== NUP88 Nuclear pore complex protein NUP88 in Arabidopsis thaliana [Q9FFK6] ==

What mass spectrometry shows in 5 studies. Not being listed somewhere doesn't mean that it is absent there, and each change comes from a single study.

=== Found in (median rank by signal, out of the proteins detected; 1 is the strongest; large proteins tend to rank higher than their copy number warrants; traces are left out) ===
- seedling | no. 3400 of 4900 (2 studies, 2700 to 4000)
- seed | no. 4800 of 7800 (1 study)

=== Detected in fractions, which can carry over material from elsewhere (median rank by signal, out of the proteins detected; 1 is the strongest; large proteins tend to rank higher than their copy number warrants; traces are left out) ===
- leaf nuclei, nuclear extract | no. 290 of 1600 (1 study)

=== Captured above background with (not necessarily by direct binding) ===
- PNET1-TurboID pull-down vs wild type [streptavidin pull-downs of biotinylated proteins from 4-day-old Arabidopsis thaliana seedlings]: quantified only in PNET1-TurboID (n=2)